# Bos taurus EXOSC2 (Exosome complex component RRP4)

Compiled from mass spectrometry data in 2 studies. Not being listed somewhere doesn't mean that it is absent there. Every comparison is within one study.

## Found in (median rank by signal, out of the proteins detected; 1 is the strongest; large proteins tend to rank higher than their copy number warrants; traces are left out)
• myoblasts [#3100 of 4800 (1 study)]

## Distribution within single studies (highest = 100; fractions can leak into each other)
• endometrium decellularized extracellular matrix 100, ovarian cortex decellularized extracellular matrix 58, ovarian medulla decellularized extracellular matrix 53, oviduct decellularized extracellular matrix 40

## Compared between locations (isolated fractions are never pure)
• endometrium vs oviduct — Bos taurus decellularized extracellular matrix — 2x higher (n=10)